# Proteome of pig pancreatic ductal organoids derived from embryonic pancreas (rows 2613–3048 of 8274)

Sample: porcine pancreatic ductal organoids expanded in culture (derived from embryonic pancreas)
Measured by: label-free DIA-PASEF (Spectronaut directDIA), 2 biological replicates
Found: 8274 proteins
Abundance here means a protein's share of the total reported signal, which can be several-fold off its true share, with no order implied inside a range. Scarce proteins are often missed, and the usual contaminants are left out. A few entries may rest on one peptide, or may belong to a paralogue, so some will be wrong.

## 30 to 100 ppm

| Gene name | Protein name |
| --- | --- |
| AARSD1 | Alanyl-tRNA editing protein Aarsd1 |
| AATF | Apoptosis antagonizing transcription factor |
| ABHD10 | Abhydrolase domain containing 10, depalmitoylase |
| ABHD12 | Lysophosphatidylserine lipase ABHD12 |
| ACAD8 | Acyl-CoA dehydrogenase family member 8 |
| ACADL | Long-chain specific acyl-CoA dehydrogenase, mitochondrial |
| ACADSB | Short/branched chain specific acyl-CoA dehydrogenase, mitochondrial |
| ACBD3 | Acyl-CoA binding domain containing 3 |
| ACP6 | acid phosphatase |
| ACSS2 | Propionate--CoA ligase |
| ACSS3 | Acyl-CoA synthetase short-chain family member 3, mitochondrial |
| ACTR10 | Actin-related protein 10 |
| ADAM17 | Disintegrin and metalloproteinase domain-containing protein 17 |
| ADAM9 | ADAM metallopeptidase domain 9 |
| AGRN | Agrin |
| AJUBA | Ajuba LIM protein |
| AKR1E2 | 1,5-anhydro-D-fructose reductase |
| ALKBH5 | RNA demethylase ALKBH5 |
| ANKHD1 | K Homology domain-containing protein |
| ANKMY2 | Ankyrin repeat and MYND domain containing 2 |
| ANKRD28 | Ankyrin repeat domain 28 |
| ANO6 | Anoctamin |
| AP2S1 | AP-2 complex subunit sigma |
| APIP | Methylthioribulose-1-phosphate dehydratase |
| APP | Amyloid-beta precursor protein |
| APPL1 | Adaptor protein, phosphotyrosine interacting with PH domain and leucine zipper 1 |
| ARHGAP17 | Rho GTPase activating protein 17 |
| ARHGEF12 | Rho guanine nucleotide exchange factor 12 |
| ARHGEF5 | Rho guanine nucleotide exchange factor 5 |
| ARHGEF7 | Rho guanine nucleotide exchange factor 7 |
| ARID2 | AT-rich interaction domain 2 |
| ASH2L | ASH2 like, histone lysine methyltransferase complex subunit |
| ASPSCR1 | ASPSCR1 tether for SLC2A4, UBX domain containing |
| ATP6V0A1 | V-type proton ATPase subunit a |
| ATP6V1B1 | Vacuolar proton pump subunit B |
| ATXN2 | Ataxin 2 |
| AUH | AU RNA binding methylglutaconyl-CoA hydratase |
| AUP1 | Lipid droplet-regulating VLDL assembly factor AUP1 |
| BABAM2 | BRISC and BRCA1-A complex member 2 |
| BAIAP2L1 | BAR/IMD domain containing adaptor protein 2 like 1 |
| BAK1 | BCL2 antagonist/killer 1 |
| BCAM | Basal cell adhesion molecule |
| BID | BH3-interacting domain death agonist |
| BST1 | ADP-ribosyl cyclase/cyclic ADP-ribose hydrolase |
| BUD31 | Protein BUD31 homolog |
| C18orf32 | Chromosome 18 open reading frame 32 |
| C1GALT1 | Glycoprotein-N-acetylgalactosamine 3-beta-galactosyltransferase 1 |
| CAMSAP1 | Calmodulin regulated spectrin associated protein 1 |
| CASK | Calcium/calmodulin dependent serine protein kinase |
| CCDC22 | Coiled-coil domain-containing protein 22 |
| CCNK | Cyclin K |
| CD109 | CD109 molecule |
| CD2 | T-cell surface antigen CD2 |
| CD63 | CD63 molecule |
| CDC37L1 | Hsp90 co-chaperone Cdc37-like 1 |
| CDK2 | Cyclin-dependent kinase 2 |
| CDK6 | Cyclin-dependent kinase 6 |
| CDKAL1 | tRNA-t(6)A37 methylthiotransferase |
| CDKN2AIP | CDKN2A interacting protein |
| CEP170B | Centrosomal protein 170B |
| CHAMP1 | Chromosome alignment maintaining phosphoprotein 1 |
| CHD1 | DNA helicase |
| CHIA | chitinase |
| CHMP1A | Dipeptidase |
| CHMP5 | Charged multivesicular body protein 5 |
| CHPT1 | Cholinephosphotransferase 1 |
| CIAO1 | Probable cytosolic iron-sulfur protein assembly protein CIAO1 |
| CIAO2B | Cytosolic iron-sulfur assembly component 2B |
| CLIC3 | Chloride intracellular channel 3 |
| CLN5 | CLN5 intracellular trafficking protein |
| CLNS1A | Methylosome subunit pICln |
| CLPB | Caseinolytic mitochondrial matrix peptidase chaperone subunit B |
| CLPTM1 | CLPTM1 regulator of GABA type A receptor forward trafficking |
| CNNM4 | Metal transporter |
| CNOT7 | CCR4-NOT transcription complex subunit 7 |
| CNPY4 | Canopy FGF signaling regulator 4 |
| COG5 | Conserved oligomeric Golgi complex subunit 5 |
| COLGALT2 | Collagen beta(1-O)galactosyltransferase 2 |
| COMMD2 | COMM domain containing 2 |
| CORO2A | Coronin |
| COX6B2 | Cytochrome c oxidase subunit |
| CPED1 | Cadherin like and PC-esterase domain containing 1 |
| CPQ | Carboxypeptidase Q |
| CPSF2 | Cleavage and polyadenylation specificity factor subunit 2 |
| CPSF3 | Cleavage and polyadenylation specific factor 3 |
| CPT1A | carnitine O-palmitoyltransferase |
| CRELD2 | protein disulfide-isomerase |
| CRYM | Ketimine reductase mu-crystallin |
| CSNK2A2 | Casein kinase 2 alpha 2 |
| CSTF1 | Cleavage stimulation factor 50 kDa subunit |
| CTCF | CCCTC-binding factor |
| CWC15 | Spliceosome-associated protein CWC15 homolog |
| CYP1A1 | Cytochrome P450 1A |
| DCAF1 | DDB1 and CUL4 associated factor 1 |
| DCTN6 | Dynactin subunit 6 |
| DCTPP1 | dCTP pyrophosphatase 1 |
| DEGS2 | sphingolipid 4-desaturase |
| DENND10 | DENN domain containing 10 |
| DGKA | Diacylglycerol kinase alpha |
| DHODH | Dihydroorotate dehydrogenase (quinone), mitochondrial |
| DHRS4 | Dehydrogenase/reductase SDR family member 4 |
| DHX36 | RNA helicase |
| DIAPH2 | Diaphanous related formin 2 |
| DIS3L2 | DIS3-like exonuclease 2 |
| DNAAF5 | Dynein axonemal assembly factor 5 |
| DNAJB6 | DnaJ heat shock protein family (Hsp40) member B6 |
| DNAJC19 | Mitochondrial import inner membrane translocase subunit TIM14 |
| DNAJC9 | DnaJ heat shock protein family (Hsp40) member C9 |
| DOCK5 | Dedicator of cytokinesis 5 |
| DPCD | Protein DPCD |
| DPYSL3 | Dihydropyrimidinase like 3 |
| DYNLT1 | Dynein light chain Tctex-type 1 |
| EBP | cholestenol Delta-isomerase |
| EFNB1 | Ephrin-B1 |
| EIF2D | Eukaryotic translation initiation factor 2D |
| ELAC2 | Zinc phosphodiesterase ELAC protein 2 |
| ELP1 | Elongator complex protein 1 |
| EMB | Embigin |
| EML3 | EMAP like 3 |
| EP300 | histone acetyltransferase |
| EPB41L3 | Erythrocyte membrane protein band 4.1 like 3 |
| EPDR1 | Mammalian ependymin-related protein 1 |
| EPN2 | Epsin 2 |
| ERBB2 | Receptor protein-tyrosine kinase |
| ERBIN | Erbb2 interacting protein |
| EXOC1 | Exocyst complex component 1 |
| EXOC2 | Exocyst complex component 2 |
| EXOC5 | Exocyst complex component 5 |
| EXOSC4 | Exosome complex component RRP41 |
| EXOSC5 | Exosome component 5 |
| FAHD1 | Acylpyruvase FAHD1, mitochondrial |
| FAM111B | Family with sequence similarity 111 member B |
| FAM136A | Protein FAM136A |
| FAM151B | Family with sequence similarity 151 member B |
| FAM234A | Family with sequence similarity 234 member A |
| FAM25A | Family with sequence similarity 25 member A |
| FMC1 | Protein FMC1 homolog |
| FN3KRP | protein-ribulosamine 3-kinase |
| FOCAD | Focadhesin |
| FTSJ1 | Putative tRNA (cytidine(32)/guanosine(34)-2'-O)-methyltransferase |
| GEMIN5 | Gem nuclear organelle associated protein 5 |
| GGCT | gamma-glutamylcyclotransferase |
| GIT1 | GIT ArfGAP 1 |
| GLRX5 | Glutaredoxin 5 |
| GMPPA | Mannose-1-phosphate guanylyltransferase regulatory subunit alpha |
| GOLGA4 | Golgin A4 |
| GPAA1 | Glycosylphosphatidylinositol anchor attachment 1 |
| GRN | Granulin |
| GRSF1 | G-rich RNA sequence binding factor 1 |
| GTF2B | Transcription initiation factor IIB |
| GTF2F2 | General transcription factor IIF subunit 2 |
| GTPBP1 | GTP-binding protein 1 |
| HBS1L | HBS1-like protein |
| HIKESHI | Protein Hikeshi |
| HSD11B1 | 11-beta-hydroxysteroid dehydrogenase 1 |
| HTATSF1 | HIV-1 Tat specific factor 1 |
| HTRA2 | HTRA2 serine protease |
| IER3IP1 | Immediate early response 3-interacting protein 1 |
| IFI30 | Gamma-interferon-inducible-lysosomal thiol reductase |
| IMP3 | U3 small nucleolar ribonucleoprotein protein IMP3 |
| IRGQ | Immunity related GTPase Q |
| IVL | Involucrin |
| JPT1 | Jupiter microtubule associated homolog 1 |
| JUNB | Transcription factor JunB |
| KDM1A | Lysine-specific histone demethylase |
| KIF3A | Kinesin-like protein |
| KLC1 | Kinesin light chain |
| KLC3 | Kinesin light chain |
| KNTC1 | Kinetochore associated 1 |
| KPNA6 | Importin subunit alpha |
| LACTB2 | Endoribonuclease LACTB2 |
| LAMA3 | Laminin subunit alpha 3 |
| LAMTOR5 | Ragulator complex protein LAMTOR5 |
| LARP4 | La ribonucleoprotein 4 |
| LDHD | D-lactate dehydrogenase (cytochrome) |
| LEMD2 | LEM domain containing 2 |
| LGALS3BP | Galectin-3-binding protein |
| LGALS4 | Galectin-4 |
| LHPP | Phospholysine phosphohistidine inorganic pyrophosphate phosphatase |
| LIG1 | DNA ligase |
| LIG3 | DNA ligase |
| LLGL1 | LLGL scribble cell polarity complex component 1 |
| LNPK | Endoplasmic reticulum junction formation protein lunapark |
| LSR | Lipolysis stimulated lipoprotein receptor |
| MAD1L1 | Mitotic arrest deficient 1 like 1 |
| MAP1S | Microtubule-associated protein 1S |
| MAPK13 | Mitogen-activated protein kinase 13 |
| MAPRE2 | Microtubule-associated protein RP/EB family member 2 |
| MARCHF5 | E3 ubiquitin-protein ligase MARCHF5 |
| MCC | MCC regulator of WNT signaling pathway |
| MCFD2 | Multiple coagulation factor deficiency 2 |
| MEPCE | RNA methyltransferase |
| MICAL1 | F-actin monooxygenase |
| MICU1 | Calcium uptake protein 1, mitochondrial |
| MINPP1 | Multiple inositol polyphosphate phosphatase 1 |
| MISP | Mitotic interactor and substrate of PLK1 |
| MMAA | Metabolism of cobalamin associated A |
| MMS19 | MMS19 nucleotide excision repair protein |
| MRE11 | Double-strand break repair protein |
| MROH1 | Maestro heat like repeat family member 1 |
| MRPL13 | 39S ribosomal protein L13, mitochondrial |
| MRPL16 | Large ribosomal subunit protein uL16m |
| MRPL17 | Large ribosomal subunit protein bL17m |
| MRPL18 | Mitochondrial ribosomal protein L18 |
| MRPL19 | Large ribosomal subunit protein bL19m |
| MRPL23 | Large ribosomal subunit protein uL23m |
| MRPL27 | Mitochondrial ribosomal protein L27 |
| MRPL28 | Large ribosomal subunit protein bL28m |
| MRPL35 | Large ribosomal subunit protein bL35m |
| MRPL40 | Large ribosomal subunit protein mL40 |
| MRPL42 | Large ribosomal subunit protein mL42 |
| MRPL43 | Large ribosomal subunit protein mL43 |
| MRPL44 | Large ribosomal subunit protein mL44 |
| MRPL45 | Large ribosomal subunit protein mL45 |
| MRPL47 | Large ribosomal subunit protein uL29m |
| MRPL49 | Large ribosomal subunit protein mL49 |
| MRPS2 | Mitochondrial ribosomal protein S2 |
| MRPS30 | 39S ribosomal protein S30, mitochondrial |
| MRPS31 | Small ribosomal subunit protein mS31 |
| MRPS5 | Small ribosomal subunit protein uS5m |
| MTCH1 | Mitochondrial carrier homolog 1 |
| MTOR | Serine/threonine-protein kinase mTOR |
| MUC1 | Mucin-1 |
| MYO5B | Myosin VB |
| NAGLU | N-acetyl-alpha-glucosaminidase |
| NDE1 | NudE neurodevelopment protein 1 |
| NDUFB1 | NADH dehydrogenase [ubiquinone] 1 beta subcomplex subunit 1 |
| NEDD4L | HECT-type E3 ubiquitin transferase |
| NEMF | Nuclear export mediator factor |
| NEU1 | Sialidase-1 |
| NIT1 | Deaminated glutathione amidase isoform X2 |
| NME6 | Nucleoside diphosphate kinase |
| NOC2L | Nucleolar complex protein 2 homolog |
| NOL4L | Nucleolar protein 4 like |
| NTF3 | Neurotrophin-3 |
| NUB1 | Negative regulator of ubiquitin like proteins 1 |
| NUMB | Protein numb homolog |
| NUP188 | Nucleoporin NUP188 |
| NUP85 | Nuclear pore complex protein Nup85 |
| OCLN | Occludin |
| OPTN | Optineurin |
| ORMDL1 | ORM1-like protein |
| OS9 | Endoplasmic reticulum lectin |
| OSBPL10 | Oxysterol-binding protein |
| OTUD4 | ubiquitinyl hydrolase 1 |
| OXA1L | Mitochondrial inner membrane protein OXA1L |
| OXSM | 3-oxoacyl-[acyl-carrier-protein] synthase, mitochondrial |
| P2RX4 | P2X purinoceptor |
| PAF1 | RNA polymerase II-associated factor 1 homolog |
| PARVA | Parvin alpha |
| PAXX | PAXX non-homologous end joining factor |
| PDIA5 | protein disulfide-isomerase |
| PDLIM2 | PDZ and LIM domain protein 2 |
| PDPK1 | 3-phosphoinositide-dependent protein kinase 1 |
| PELO | Protein pelota homolog |
| PEX3 | Peroxisomal assembly protein PEX3 |
| PI4K2A | Phosphatidylinositol 4-kinase type 2 |
| PIEZO1 | Piezo-type mechanosensitive ion channel component |
| PIH1D1 | PIH1 domain-containing protein 1 |
| PIK3C3 | Phosphatidylinositol 3-kinase catalytic subunit type 3 |
| PIK3CB | phosphatidylinositol-4,5-bisphosphate 3-kinase |
| PKN1 | protein kinase C |
| PKN2 | protein kinase C |
| PLCG2 | 1-phosphatidylinositol 4,5-bisphosphate phosphodiesterase gamma |
| PM20D2 | Peptidase M20 domain containing 2 |
| PML | Lysyl oxidase like 1 |
| PNKP | Polynucleotide kinase 3'-phosphatase |
| POFUT1 | GDP-fucose protein O-fucosyltransferase 1 |
| POLDIP3 | DNA polymerase delta interacting protein 3 |
| POLR1D | DNA-directed RNA polymerases I and III subunit RPAC2 |
| POLR2L | DNA-directed RNA polymerases I, II, and III subunit RPABC5 |
| POP7 | Ribonuclease P protein subunit p20 |
| PPCDC | Phosphopantothenoylcysteine decarboxylase |
| PPIG | peptidylprolyl isomerase |
| PPM1A | Protein phosphatase 1A |
| PPM1B | protein-serine/threonine phosphatase |
| PPME1 | protein phosphatase methylesterase-1 |
| PPOX | Protoporphyrinogen oxidase |
| PPP1R14B | Protein phosphatase 1 regulatory subunit 14B |
| PPP1R8 | Uncharacterized protein |
| PPP2R5A | Serine/threonine-protein phosphatase 2A 56 kDa regulatory subunit |
| PPP2R5C | Protein phosphatase 2 regulatory subunit B'gamma |
| PPP2R5E | Serine/threonine-protein phosphatase 2A 56 kDa regulatory subunit |
| PPP4R3B | Protein phosphatase 4 regulatory subunit 3B |
| PQBP1 | Polyglutamine-binding protein 1 |
| PRC1 | VPS33B late endosome and lysosome associated |
| PRKD2 | Serine/threonine-protein kinase |
| PROS1 | Vitamin K-dependent protein S |
| PSMB9 | Proteasome subunit beta |
| PSMG1 | Proteasome assembly chaperone 1 |
| PTDSS2 | Phosphatidylserine synthase |
| PTGES2 | Prostaglandin E synthase 2 |
| PTGIS | Prostacyclin synthase |
| PTPN6 | Tyrosine-protein phosphatase non-receptor type |
| PUM1 | Pumilio homolog 1 |
| PURA | Purine rich element binding protein A |
| PWP2 | PWP2 small subunit processome component |
| QRICH1 | Glutamine rich 1 |
| RAB3GAP1 | Rab3 GTPase-activating protein catalytic subunit |
| RABEP2 | Rab GTPase-binding effector protein 2 |
| RABGAP1 | RAB GTPase activating protein 1 |
| RAD21 | Double-strand-break repair protein rad21 homolog |
| RAD50 | RAD50 double strand break repair protein |
| RAF1 | RAF proto-oncogene serine/threonine-protein kinase |
| RALGAPB | Ral GTPase activating protein non-catalytic subunit beta |
| RARS2 | Probable arginine--tRNA ligase, mitochondrial |
| RASA1 | RAS p21 protein activator 1 |
| RBKS | Ribokinase |
| RBM27 | RNA binding motif protein 27 |
| RBM47 | RNA-binding protein 47 |
| RBM5 | RNA binding motif protein 5 |
| RBPMS | RNA binding protein, mRNA processing factor |
| RCOR1 | REST corepressor 1 |
| RHEB | Ras homolog, mTORC1 binding |
| RHOT1 | Ras homolog family member T1 |
| RNF126 | RING-type E3 ubiquitin transferase |
| RPAP3 | RNA polymerase II-associated protein 3 |
| RPF2 | Ribosome production factor 2 homolog |
| RPRD1A | Regulation of nuclear pre-mRNA domain-containing protein |
| RPS6KA1 | Ribosomal protein S6 kinase |
| RRAS | RAS related |
| RRP1 | Ribosomal RNA processing 1 |
| RRP15 | RRP15-like protein |
| RTN4IP1 | Reticulon 4 interacting protein 1 |
| RWDD1 | RWD domain containing 1 |
| RWDD4 | RWD domain containing 4 |
| SAAL1 | Serum amyloid A like 1 |
| SCARB1 | Scavenger receptor class B member 1 |
| SCIN | Scinderin |
| SCRN2 | Secernin-2 |
| SCYL1 | N-terminal kinase-like protein |
| SDCBP2 | PDZ domain-containing protein |
| SDF2 | Stromal cell derived factor 2 |
| SEC11C | Signal peptidase complex catalytic subunit SEC11 |
| SEL1L | SEL1L adaptor subunit of ERAD E3 ubiquitin ligase |
| SFXN2 | Sidoreflexin |
| SGPP1 | Sphingosine-1-phosphate phosphatase 1 |
| SIN3A | Paired amphipathic helix protein Sin3a |
| SIRT5 | NAD-dependent protein deacylase sirtuin-5, mitochondrial |
| SLC30A7 | Zinc transporter |
| SLC4A7 | Anion exchange protein |
| SLC50A1 | Sugar transporter SWEET |
| SLC66A3 | Solute carrier family 66 member 3 |
| SMAD2 | Mothers against decapentaplegic homolog |
| SMARCA2 | SWI/SNF related, matrix associated, actin dependent regulator of chromatin, subfamily a, member 2 |
| SMARCD3 | SWI/SNF related, matrix associated, actin dependent regulator of chromatin, subfamily d, member 3 |
| SNX18 | Sorting nexin 18 |
| SORD | Sorbitol dehydrogenase |
| SPAG7 | Sperm associated antigen 7 |
| SPINT2 | Serine peptidase inhibitor, Kunitz type 2 |
| SPTA1 | Spectrin alpha, erythrocytic 1 |
| SPTLC3 | Serine palmitoyltransferase long chain base subunit 3 |
| SRP19 | Signal recognition particle 19 kDa protein |
| SRPK2 | non-specific serine/threonine protein kinase |
| SSU72 | RNA polymerase II subunit A C-terminal domain phosphatase SSU72 |
| STAM | Signal transducing adaptor molecule |
| STAMBP | STAM binding protein |
| STRIP1 | Striatin-interacting protein 1 |
| STRN3 | Striatin 3 |
| STRN4 | Striatin 4 |
| STX5 | Syntaxin 5 |
| STX8 | Syntaxin 8 |
| SUMF1 | Sulfatase modifying factor 1 |
| SURF6 | Surfeit 6 |
| SYAP1 | Synapse-associated protein 1 |
| SYVN1 | RING-type E3 ubiquitin transferase |
| TAB1 | TGF-beta activated kinase 1 (MAP3K7) binding protein 1 |
| TAF7 | Transcription initiation factor TFIID subunit 7 |
| TAP1 | ABC-type antigen peptide transporter |
| TAP2 | ABC-type antigen peptide transporter |
| TBC1D5 | TBC1 domain family member 5 |
| TBL2 | Transducin beta like 2 |
| TCIRG1 | V-type proton ATPase subunit a |
| TERF2IP | Telomeric repeat-binding factor 2-interacting protein 1 |
| TEX264 | RAD54 like 2 |
| TFCP2 | Transcription factor CP2 |
| THOC1 | THO complex 1 |
| TLE1 | TLE family member 1, transcriptional corepressor |
| TM4SF1 | Transmembrane 4 L six family member 1 |
| TMCO1 | Calcium load-activated calcium channel |
| TMEM231 | Transmembrane protein 231 |
| TMEM254 | Transmembrane protein 254 |
| TMX2 | Thioredoxin-related transmembrane protein 2 |
| TMX4 | Thioredoxin related transmembrane protein 4 |
| TNS4 | Tensin 4 |
| TOM1L1 | Target of myb1 like 1 membrane trafficking protein |
| TOMM34 | Mitochondrial import receptor subunit TOM34 |
| TOR3A | Torsin family 3 member A |
| TPP1 | Tripeptidyl-peptidase 1 |
| TRAFD1 | TRAF-type zinc finger domain-containing protein 1 |
| TRAPPC2L | Trafficking protein particle complex subunit 2-like protein |
| TRAPPC4 | Trafficking protein particle complex subunit 4 |
| TRIM4 | E3 ubiquitin-protein ligase TRIM4 isoform beta |
| TRIP4 | Thyroid hormone receptor interactor 4 |
| TRMT10C | tRNA methyltransferase 10 homolog C |
| TSR1 | Pre-rRNA-processing protein TSR1 homolog |
| TSSK1B | non-specific serine/threonine protein kinase |
| TTC38 | Tetratricopeptide repeat protein 38 |
| TUBGCP2 | Gamma-tubulin complex component |
| TUBGCP3 | Gamma-tubulin complex component |
| TXNDC9 | Thioredoxin domain-containing protein 9 |
| UBE2V2 | Ubiquitin-conjugating enzyme E2 variant 2 |
| UBE3A | Ubiquitin-protein ligase E3A |
| UBE3C | HECT-type E3 ubiquitin transferase |
| UBE4A | Ubiquitin conjugation factor E4 |
| UBQLN2 | Ubiquilin 2 |
| UBXN6 | UBX domain protein 6 |
| UBXN7 | UBX domain protein 7 |
| UFSP2 | Ufm1-specific protease 2 |
| USP37 | Ubiquitin carboxyl-terminal hydrolase 37 |
| USP8 | Ubiquitin specific peptidase 8 |
| UTP15 | U3 small nucleolar RNA-associated protein 15 homolog |
| VAMP3 | Vesicle-associated membrane protein 3 |
| VAMP5 | Vesicle associated membrane protein 5 |
| VEZF1 | Vascular endothelial zinc finger 1 |
| VKORC1L1 | vitamin-K-epoxide reductase (warfarin-sensitive) |
| VPS37B | VPS37B subunit of ESCRT-I |
| VPS45 | Vacuolar protein sorting 45 homolog |
| VPS51 | Vacuolar protein sorting-associated protein 51 homolog |
| VTI1B | Vesicle transport through interaction with t-SNAREs 1B |
| WARS2 | tryptophan--tRNA ligase |
| WASHC1 | WASH complex subunit 1 |
| WASHC4 | WASH complex subunit 4 |
| WBP11 | WW domain binding protein 11 |
| WDR26 | WD repeat-containing protein 26 |
| WDR5 | WD repeat domain 5 |
| WWC2 | WW and C2 domain containing 2 |
| YARS2 | Tyrosine--tRNA ligase |
| YEATS2 | YEATS domain containing 2 |
| YLPM1 | YLP motif containing 1 |
| YTHDF2 | YTH domain-containing family protein |
| YY1 | YY1 transcription factor |
| ZC3H14 | Zinc finger CCCH domain-containing protein 14 |
| ZC3H18 | Zinc finger CCCH domain-containing protein 18 isoform X1 |
| ZNF514 | Zinc finger protein 514 |
| ZRANB2 | Zinc finger Ran-binding domain-containing protein 2 |